Macaca fascicularis TXNRD2 thioredoxin-disulfide reductase

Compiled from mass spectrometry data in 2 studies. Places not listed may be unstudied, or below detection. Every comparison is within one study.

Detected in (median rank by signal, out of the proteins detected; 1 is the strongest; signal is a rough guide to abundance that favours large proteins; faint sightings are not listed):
cerebral cortex [rank 1400 of 5300 (1 study)]
spinal cord [rank 1500 of 5200 (1 study)]

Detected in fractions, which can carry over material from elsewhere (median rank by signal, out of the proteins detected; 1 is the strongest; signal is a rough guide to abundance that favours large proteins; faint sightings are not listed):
cerebral cortex, synaptosomes [rank 760 of 7900 (1 study)]